MGAL_10B062823 (protein-synthesizing GTPase), Mytilus galloprovincialis

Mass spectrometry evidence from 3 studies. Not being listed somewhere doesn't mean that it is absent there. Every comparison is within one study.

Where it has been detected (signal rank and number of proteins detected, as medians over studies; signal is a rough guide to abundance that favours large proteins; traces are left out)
- hemocytes; rank 460 of 1100 (1 study)
- gill; rank 870 of 3600 (1 study)
- oocytes; rank 790 of 2700 (1 study)